# Equus caballus GBA1, Glucosylceramidase

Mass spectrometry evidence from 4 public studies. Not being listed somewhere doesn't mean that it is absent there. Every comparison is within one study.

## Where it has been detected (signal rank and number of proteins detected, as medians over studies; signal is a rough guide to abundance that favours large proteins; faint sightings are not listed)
- seminal plasma: no. 44 of 550 (1 study)
- myofibroblasts: no. 330 of 3200 (1 study)
- articular cartilage: no. 1600 of 3000 (1 study)
- superficial digital flexor tendon: no. 2200 of 4600 (1 study)
- deep digital flexor tendon: no. 2100 of 3900 (1 study)
- common digital extensor tendon: no. 2200 of 3800 (1 study)